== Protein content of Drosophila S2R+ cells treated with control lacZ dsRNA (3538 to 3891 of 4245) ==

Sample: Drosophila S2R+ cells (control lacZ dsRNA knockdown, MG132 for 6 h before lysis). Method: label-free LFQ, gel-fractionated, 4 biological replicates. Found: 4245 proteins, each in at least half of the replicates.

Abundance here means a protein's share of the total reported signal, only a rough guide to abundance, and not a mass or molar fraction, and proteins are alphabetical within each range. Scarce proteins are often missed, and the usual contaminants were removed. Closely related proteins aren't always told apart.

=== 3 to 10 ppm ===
gene,accession,protein name
A16,Q9VK43,LD10135p
Aasdh,Q9VLL0,Beta-alanine-activating enzyme
Aatf,Q9VM95,Protein Aatf
Abcd1,Q7JUN3,ATP-binding cassette sub-family D member 1
AC,Q0E8E1,GH08173p
Acsf2,Q9VMR6,"Medium-chain acyl-CoA ligase ACSF2, mitochondrial"
Adf1,P05552,Transcription factor Adf-1
alc,A1Z7Q8,"Alicorn, isoform A"
Ama,P15364,Protein amalgam
Amus,Q9VNH1,U6 snRNA methylphosphate capping enzyme Amus
anon-69Ag,Q9VTX1,FI19811p1
anon-WO0118547.376,Q9VC60,BUD13 homolog
Apc,A0A126GV30,"APC-like, isoform C"
Apf,Q4V6M1,Diadenosine tetraphosphate hydrolase
Archease,Q9VD92,Protein archease-like
Argk2,Q9VST4,arginine kinase
Arpc3B,Q9VX82,Actin-related protein 2/3 complex subunit 3
asl,Q9VNE4,Asterless
Atac2,Q9VJ73,Ada2a-containing complex component 2
Atg4b,Q9VF80,Autophagy-related 4b
axo,M9PE65,Axotactin
BcDNA:RH42907,Q8IQB7,MIP21654p
BcDNA:RH61042,Q8IQ94,FI09328p
Bckdha,Q9VHB8,2-oxoisovalerate dehydrogenase subunit alpha
Bem46,O76462,Bem46
beta4GalNAcTB,Q9VAQ8,
bigmax,Q9VB47,Bigmax
bip2,Q9V4D4,
Brms1,Q9VYI2,BRMS1 ortholog
c12.1,Q9V3B6,Protein CWC15 homolog
c550,O77134,9 kD basic protein
Cad87A,Q9VGG5,Cadherin-87A
Ccm3,Q9VF70,Cerebral cavernous malformation 3 ortholog
cdm,Q9VEC5,"Cadmus, isoform A"
Cen,Q9VIK6,"Centrocortin, isoform A"
cerv,Q9VXT3,"Cervantes, isoform A"
CG10188,Q9VIV0,"Cysts, isoform A"
CG10500,Q8SY25,RE05944p
CG10543,Q86BG2,"Uncharacterized protein, isoform D"
CG10737-RC,A0A0B4LG19,"Uncharacterized protein, isoform W"
CG10803,M9PGK9,"Uncharacterized protein, isoform B"
CG1172,Q9VNB2,"CG1172, isoform A"
CG12895,A1Z897,"Succinate dehydrogenase assembly factor 2-B, mitochondrial"
CG13390,Q9VLN0,Mitochondrial ribosome-associated GTPase 2
CG13531,Q9W1Y8,"Uncharacterized protein, isoform B"
CG13658,Q9VBT3,CHK kinase-like domain-containing protein
CG14903,Q9VET3,peptidyl-tRNA hydrolase
CG15912,Q9W4J7,Uncharacterized protein
CG1622-RA,Q9VYE9,"CG1622, isoform A"
CG1648,Q7K2P3,"CG1648, isoform A"
CG17338,X2JAE9,"Uncharacterized protein, isoform C"
CG2017,Q86BS2,"CG2017, isoform B"
CG2076,Q9VZ34,"CG2076, isoform A"
CG2310,Q7JZY1,"CG2310, isoform A"
CG2658,Q9W4W8,"CG2658, isoform A"
CG2698-RA,Q9VHX5,"CG2698, isoform A"
CG2765-RC,Q9W0X5,"CG2765, isoform C"
CG2924,Q29R09,"CG2924, isoform A"
CG2991,Q9VQI2,"CG2991, isoform A"
CG30069,A1Z9M5,SAXO downstream of blistered
CG30279,Q9W280,GH11358p
CG3149,Q9Y123,Man(5)GlcNAc(2)-PP-dolichol translocation protein RFT1
CG31800,Q8INX1,Uncharacterized protein
CG3224,Q9W3Y0,Zinc finger protein 593 homolog
CG32318-RA,Q7KVC2,Kinesin-like protein
CG3251,Q9VR20,OTU domain-containing protein CG3251
CG33298,Q7KTG5,Phospholipid-transporting ATPase
CG3408,M9PEX7,"CG3408, isoform B"
CG3527,Q9W4J5,Ribosomal RNA small subunit methyltransferase NEP1
CG3651-RA,Q9V9N9,"CG3651, isoform C"
CG3857,O46080,Protein SMG9
CG3884,Q8SZ28,RE21371p
CG3907,Q6IDE2,"CG3907, isoform A"
CG4074,Q9VPC3,"CG4074, isoform A"
CG44249,A0A0B4LGA2,RRM domain-containing protein
CG45186,X2JAM4,"Supervillin, isoform AE"
CG4594,Q9VL67,"CG4594, isoform A"
CG4645,Q9VYI1,Protein YIPF
CG4670,Q7JQR3,Sulfhydryl oxidase
CG4953,Q95TN1,Probable trafficking protein particle complex subunit 13 homolog
CG4975,B7YZJ4,"CG4975, isoform C"
CG5080,Q7K3E2,"CG5080, isoform A"
CG5292,Q9VEM0,"CG5292, isoform A"
CG5446,M9PBA6,"CG5446, isoform B"
CG5555,Q9VDZ1,"CG5555, isoform A"
CG6145-RC,A1Z9F0,"CG6145, isoform A"
CG6153,Q9VK68,PITH domain-containing protein CG6153
CG6650,Q9VUB9,"CG6650, isoform A"
CG6695,Q7KS14,"CG6695, isoform B"
CG7137,Q7K2B0,Ribosomal RNA-processing protein 8
CG7504,B7Z0D7,"CG7504, isoform B"
CG7639,Q9V784,SAM50-like protein CG7639
CG7718,Q8SYL0,CDP-diacylglycerol--glycerol-3-phosphate 3-phosphatidyltransferase
CG7872,Q9VXT2,DnaJ homolog subfamily C member 25 homolog
CG8054,Q961H2,GH23453p
CG8602,Q9VS47,"CG8602, isoform A"
CG8735,Q7K2N0,"CG8735, isoform A"
CG8785,Q7K2W3,"CG8785, isoform A"
CG8929,A1ZBT6,"CG8929, isoform C"
CG9231,Q9VW12,UPF0389 protein CG9231
CG9536,Q9VMD2,"CG9536, isoform A"
CG9646-RA,A1ZAP1,"CG9646, isoform A"
CG9855,Q9VN18,"CG9855, isoform A"
CG9932,M9NDP0,"CG9932, isoform C"
ck,Q9V3Z6,Myosin-VIIa
Cks85A,Q9VHN1,Cyclin-dependent kinases regulatory subunit
conu,Q8T0G4,Rho GTPase-activating protein conundrum
Creld,Q9VPJ0,RE58433p
Csp,Q03751,DnaJ homolog subfamily C member 5 homolog
ct,P10180,Homeobox protein cut
CT33252,Q9VMA9,AT18603p
CT35580,Q9VK28,LD10349p
Ctr1A,M9NE97,"Copper transporter 1A, isoform C"
CtsB1,Q9VY87,"Cathepsin B1, isoform A"
Ctu1,Q7JWW5,Cytoplasmic tRNA 2-thiolation protein 1
Cwc25,Q9VQF5,Cwc25
Cyp310a1,Q9VJ71,Probable cytochrome P450 310a1
Cyp4e2,Q27606,Cytochrome P450 4e2
cype,Q9VMS1,"Cyclope, isoform A"
D19B,Q9VRV4,D19B
Dab,P98081,Protein disabled
Dcp-1,O02002,Caspase-1
Dcp2,Q9VUU4,"Decapping protein 2, isoform A"
Dd,Q9VRG7,CTD nuclear envelope phosphatase 1 homolog
Ddrgk1,Q9VDD1,DDRGK domain-containing protein 1
Diap2,Q24307,Death-associated inhibitor of apoptosis 2
Dmel\CG10132,Q9VIU8,GH25853p
Dmel\CG10907,Q9VTN7,Spliceosome-associated protein CWC27 homolog
Dmel\CG11158,Q9I7S2,RH22417p
Dmel\CG11178,Q9VYB2,LD19061p
Dmel\CG11586,Q9VZF0,LD44732p
Dmel\CG11788,Q4V3Z5,Sister chromatid cohesion protein DCC1
Dmel\CG11970,Q9Y0Z1,BcDNA.LD23876
Dmel\CG12325,Q5U0X8,LD10780p
Dmel\CG12877,Q2PDP6,FI18136p1
Dmel\CG13001,Q9VX94,RE69682p
Dmel\CG13893,Q8SYC4,RE68566p
Dmel\CG14411,Q9VY15,FI17948p1
Dmel\CG14543,Q9VBI0,Pre-rRNA-processing protein TSR2 homolog
Dmel\CG14641,Q95RB1,Pre-mRNA-splicing factor RBM22
Dmel\CG14971,Q9VZP2,FI19868p1
Dmel\CG15019,Q9VZC8,GEO12024p1
Dmel\CG15056,Q8T4D9,AT02704p
Dmel\CG15160,Q9VJ77,FI24106p1
Dmel\CG15478,Q9W3Q4,SD03340p
Dmel\CG1671,Q7JQT9,LD47550p
Dmel\CG16812,Q9VK18,LD36945p
Dmel\CG17327,Q9VG06,peptidyl-tRNA hydrolase
Dmel\CG17660,Q9VQ34,GH17801p
Dmel\CG18004,A1Z8D4,AT13868p
Dmel\CG18081,Q9VUU7,Zinc finger protein 706
Dmel\CG18542,Q9I7K4,LD18367p
Dmel\CG31251,Q8IN95,Nuclear migration protein nudC
Dmel\CG3163,Q9W1C8,LD24355p
Dmel\CG33170,Q29QY7,IP15859p
Dmel\CG3342,Q9W3Z4,GH18625p
Dmel\CG34195,A1ZAY5,tRNA N(3)-methylcytidine methyltransferase
Dmel\CG3534,Q9VEQ0,Xylulose kinase
Dmel\CG3862,Q9VPU0,RCC1-like domain-containing protein
Dmel\CG4611,Q9VRJ7,RE45108p
Dmel\CG4957,Q9VL11,Transcriptional regulatory protein
Dmel\CG5886,Q9VBL3,GH01188p
Dmel\CG7168,Q9VEB2,LD28404p
Dmel\CG7239,Q9VMM3,RE17389p
Dmel\CG7369,Q7KTU3,FI23912p1
Dmel\CG8064,Q9VE98,GH01043p
Dmel\CG8155,Q5BI03,LD02690p
Dmel\CG8435,Q7JVH0,Splicing factor YJU2
Dmel\CG9123,Q9VXW4,FI12409p
dmGlut,Q9VKC9,Dietary and metabolic glutamate transporter
Dp,Q24318,Transcription factor Dp
Drep-4,Q9V3H0,DNAation factor-related protein 4
dsd,Q9VB20,"Distracted, isoform B"
DUBAI,Q7JQI1,"Deubiquitinating apoptotic inhibitor, isoform A"
E(Pc),A0A0B4KEK1,Enhancer of polycomb-like protein
e(y)2,Q9VYX1,Enhancer of yellow 2 transcription factor
ear,Q9VF92,"ENL/AF9-related, isoform A"
ECSIT,Q9U6M0,"Evolutionarily conserved signaling intermediate in Toll pathway, mitochondrial"
EG:131F2.3,O96824,EG:131F2.3 protein
ema,Q9VEV4,Protein CLEC16A homolog
Fic,Q8SWV6,Protein adenylyltransferase Fic
Fur1,P30430,"Furin-like protease 1, isoform 1-CRR"
Fur2,P30432,Furin-like protease 2
fwd,Q9BKJ2,"Four wheel drive, isoform C"
G9a,Q95RU8,"G9a, isoform A"
galla-1,Q9V968,MIP18 family protein galla-1
Gas41,Q9VM63,YEATS domain-containing protein 4
GatB,Q9VCD0,"Glutamyl-tRNA(Gln) amidotransferase subunit B, mitochondrial"
Gdap2,Q7JUR6,Protein GDAP2 homolog
Glt,P33438,Glutactin
GstZ1,Q9VHD3,Probable maleylacetoacetate isomerase 1
gwl,A0A0B4KGX7,"Greatwall, isoform B"
Gyc76C,Q7JQ32,Receptor-type guanylate cyclase Gyc76C
hay,Q02870,General transcription and DNA repair factor IIH helicase/translocase subunit XPB
Hcs,Q9VNC3,"Holocarboxylase synthetase, isoform A"
hd,Q9VNA8,Protein downstream neighbor of son homolog
Hdac3,Q7KTS4,Histone deacetylase
HDAC4,Q8IR69,"Histone deacetylase 4, isoform B"
hep,Q23977,Dual specificity mitogen-activated protein kinase kinase hemipterous
Hip14,Q9VUW9,Palmitoyltransferase Hip14
Ho,Q9VGJ9,Heme oxygenase
HP1c,Q9VCU6,Heterochromatin protein 1c
HP5,Q9VYY7,"Heterochromatin protein 5, isoform B"
Hsp23,P02516,Heat shock protein 23
hzg,M9PFN0,Phosphatase Herzog
ida,Q9VZL2,Imaginal discs arrested
Idgf3,Q8MLZ7,Chitinase-like protein Idgf3
IntS10,Q9VZM7,Integrator complex subunit 10
Itgbn,Q27591,Integrin beta-nu
Itpr,P29993,"Inositol 1,4,5-trisphosphate receptor"
JIL-1,Q9V3I5,Chromosomal serine/threonine-protein kinase JIL-1
jtb,A1ZAG1,Jetboil
kat80,X2JKM9,Katanin p80 WD40 repeat-containing subunit B1
Kif3C,Q9V4A1,Kinesin-like protein
L,Q7JXA2,
l(2)37Bb,Q9VJ10,FAD-dependent oxidoreductase domain-containing protein 1 homolog
l(2)SH0834,Q9VKZ9,FI06463p
LamC,Q03427,Lamin-C
Lamtor1,Q9VW73,Ragulator complex protein LAMTOR1
Las,Q7JQW6,"Lipoyl synthase, mitochondrial"
lgs,Q961D9,Protein BCL9 homolog
Lhr,Q95RV3,LD09786p
Lipt1,Q8SX78,LD05679p
Lmpt,M9PFX9,"Limpet, isoform N"
lt,Q7PL76,Vacuolar protein sorting-associated protein 41 homolog
mael,Q9VNS0,Protein maelstrom
MAGE,Q9I7L4,MAGE
Marf1,Q9W5Y4,MIP18541p
mars,Q7K3L1,Guanylate kinase-associated protein mars
MBD-like,Q9V424,"Methyl-CpG binding domain protein-like, isoform B"
MED21,Q9W5P1,Mediator of RNA polymerase II transcription subunit 21
MED7,Q9GYV9,Mediator of RNA polymerase II transcription subunit 7
Mettl2,Q86BS6,tRNA N(3)-methylcytidine methyltransferase Mettl2
Mettl9,Q9W1H1,GH17155p
MFS3,Q9VPX2,Major facilitator superfamily transporter 3
mIF2,Q9VAV2,FI21480p1
mip40,Q7K159,LD06557p
Mis12,Q9VS01,Mis12
MKP-4,Q9VWF4,Dual specificity protein phosphatase MPK-4
Mnat9,Q9V9V9,Alpha/beta-tubulin-N-acetyltransferase 9
mRpL11,Q9VFJ2,Large ribosomal subunit protein uL11m
mRpL14,Q9W4Z2,EG:BACH48C10.6 protein
mRpL15,Q9VPF6,Large ribosomal subunit protein uL15m
mRpL53,A1Z9J6,Mitochondrial ribosomal protein L53
mRpL55,Q9VE04,Large ribosomal subunit protein mL55
mRpS23,Q8IP62,Mitochondrial ribosomal protein S23
mRpS4,Q7JZ53,U3 small nucleolar ribonucleoprotein protein IMP3
mRRF2,Q9VCX4,"Ribosome-releasing factor 2, mitochondrial"
msb1l,Q9VIT3,LD32040p
msd1,Q9W0G7,Augmin complex subunit msd1
Mt2,Q9VKB3,"Methyltransferase 2, isoform C"
mTerf5,Q9VEB4,"Transcription termination factor 5, mitochondrial"
Mtl,Q7JWS8,AT17867p
ND-B17,Q9V3W2,GM23292p
Ndc80,Q9VYB1,Kinetochore protein NDC80
NDUFA8,Q9W125,NADH dehydrogenase [ubiquinone] 1 alpha subcomplex subunit 8
nrm,Q9VEG9,Nurim homolog
NSD,Q8MT36,Nuclear receptor binding SET domain protein
Nse4,Q9VKV4,Non-structural maintenance of chromosomes element 4
Oatp74D,Q9VVH9,Solute carrier organic anion transporter family member 74D
ocm,Q9W198,"Over compensating males, isoform A"
or,Q9W1E8,Adaptor protein complex AP-3 small chain sigma3
Orc4,Q9W102,Origin recognition complex subunit 4
oxt,Q7KVA1,Xylosyltransferase oxt
p38c,P83100,Putative mitogen-activated protein kinase 14C
Panx,Q9W2H9,Protein panoramix
park,Q7KTX7,E3 ubiquitin-protein ligase parkin
Patj,Q9NB04,Patj homolog
pcx,P18490,Protein pecanex
pes,B7Z031,Protein peste
Pex6,Q9V5R2,Peroxisomal ATPase PEX6
Pgant35A,Q8MVS5,Polypeptide N-acetylgalactosaminyltransferase 35A
PhKgamma,X2JEJ4,"Phosphorylase kinase gamma, isoform F"
pigeon,Q24118,Protein pigeon
Pis,Q8SX37,CDP-diacylglycerol--inositol 3-phosphatidyltransferase
Plekhm1,Q9W293,Pleckstrin homology and RUN domain containing M1
PlexA,H9XVP3,"Plexin A, isoform F"
Pmi,Q8IQ56,"Transmembrane protein 11 homolog, mitochondrial"
Pnn,Q9VH84,"Pinin, isoform A"
PolE4,Q9W256,DNA polymerase epsilon subunit 4
Polr2J,Q9VJE4,DNA-directed RNA polymerase II subunit RPB11
Polr3C,Q9VG60,DNA-directed RNA polymerase III subunit RPC3
PolZ2,Q9VNE1,DNA polymerase zeta subunit 2
Pop1,Q7KVW2,FI18256p1
Prp18,Q9V437,Pre-mRNA-splicing factor 18
ptr,Q9W4Z1,"CG2841, isoform A"
Pus10,Q9VPK7,Putative tRNA pseudouridine synthase Pus10
Q9VXA9,Q9VXA9,RE04047p
Raf,P11346,Raf homolog serine/threonine-protein kinase Raf
Rap2l,O96692,small monomeric GTPase
Rbf2,Q9VF04,RE32990p
ref(2)P,P14199,Protein ref(2)P
REPTOR,Q9VC61,Protein CREBRF homolog
REPTOR-BP,Q9VL14,REPTOR-binding partner
RhoGAP5A,Q961S1,"Rho GTPase activating protein at 5A, isoform B"
Rlip,Q9VDG2,RalA-binding protein 1
Rsph3,Q8T476,AT12568p
rtet,Q9V395,BcDNA.LD28419
Sap-r,Q8IMH4,"Saposin-related, isoform B"
sax,Q95U21,Receptor protein serine/threonine kinase
SCaMC,M9PF04,"Short Calcium-binding mitochondrial carrier, isoform D"
SCCRO,Q9VUQ8,DCN1-like protein 1
Scm,Q9VHA0,Polycomb protein Scm
Scox,Q9VMX4,AT19154p
scramb1,Q8IQD7,Phospholipid scramblase
Sdhaf3,Q8SZ16,"Succinate dehydrogenase assembly factor 3, mitochondrial"
Seipin,Q9V3X4,Seipin
Sf3a2,Q9VU15,Splicing factor 3A subunit 2
Sf3b6,Q9VRV7,Splicing factor 3B subunit 6
shg,Q24298,DE-cadherin
shop,Q9VWP4,"Sulfite oxidase, mitochondrial"
sicily,Q9VYS5,"NADH dehydrogenase (ubiquinone) complex I, assembly factor 6 homolog"
siz,Q6U9V3,Loner ISO3
Sk2,Q9VZW0,sphingosine kinase
Skp2,Q7YZ95,"Skp2, isoform A"
SLIRP2,Q9VHP3,GEO11133p1
slpr,Q95UN8,Mitogen-activated protein kinase kinase kinase
Smn,Q9VV74,Survival motor neuron protein
Snapin,Q9VQF9,SNAPIN protein homolog
ssp2,Q9VUA5,LD42058p
Steep1,Q9V412,STING ER exit protein
Su(var)3-7,P20193,Protein suppressor of variegation 3-7
su(w[a]),P12297,Protein suppressor of white apricot
sub,Q9V877,Kinesin-like protein subito
Sulf1,Q9VEX0,Extracellular sulfatase SULF-1 homolog
Suv3,Q9VN03,"ATP-dependent RNA helicase SUV3 homolog, mitochondrial"
Syngr,Q7JYV2,Synaptogyrin
tai,M9MRG5,"Taiman, isoform F"
tank,Q9VR33,IP13216p
tea,E1JH25,Protein telomere ends associated
Tfb4,Q9VPX4,General transcription factor IIH subunit 3
thoc7,Q8IRJ8,THO complex protein 7
Tim17b,Q7PLT4,"Tim17b, isoform A"
Tim8,Q9Y1A3,Mitochondrial import inner membrane translocase subunit Tim8
Tmtc3,Q7K4B6,Protein O-mannosyl-transferase Tmtc3
Tollo,Q9V477,Toll-like receptor Tollo
Tpc1,Q7K0L7,Mitochondrial thiamine pyrophosphate carrier
Tret1,A1Z8N1,Trehalose transporter 1
Tsp42Ee,Q7KJ73,Tetraspanin
Usp1,Q8I077,BcDNA.LD22910
Vps11,Q8SX81,Vacuolar protein sorting-associated protein 11 homolog
Vps50,A1ZAY8,FI23003p1
vret,Q9VCU7,Protein vreteno
Vrp1,Q8SX98,GH25793p
wapl,Q9W517,Protein wings apart-like
wash,Q7JW27,WASH complex subunit 1
wdp,Q9W266,Protein windpipe
Wdr81,Q9VKD0,GH12955p
Wsck,P83097,Putative inactive tyrosine-protein kinase Wsck
Ype,Q9XZF0,Protein yippee
yrt,A0T1Z5,Yurt delta
Ythdf,Q9VBZ5,YTH domain-containing family protein
Zcchc7,Q9VVA9,Zinc finger CCHC domain-containing protein 7
Zmynd8,Q7KRS9,MYND-type zinc finger-containing chromatin reader Zmynd8